PA14_19830 – DUF1329 domain-containing protein, Pseudomonas aeruginosa

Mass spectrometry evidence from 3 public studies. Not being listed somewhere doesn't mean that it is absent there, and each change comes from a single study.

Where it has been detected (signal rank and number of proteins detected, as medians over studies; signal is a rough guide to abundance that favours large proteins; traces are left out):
- pellicle biofilm	rank 940 of 1800 (1 study)

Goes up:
- 10 µM calprotectin vs untreated, in Pseudomonas aeruginosa PA14 cells grown in metal-replete chemically defined medium: 3.1× (n=5)

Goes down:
- nutrient-replete growth vs 48 h nitrogen starvation, in Pseudomonas aeruginosa UCBPP-PA14 cells in MOPS minimal medium: 3× (n=4)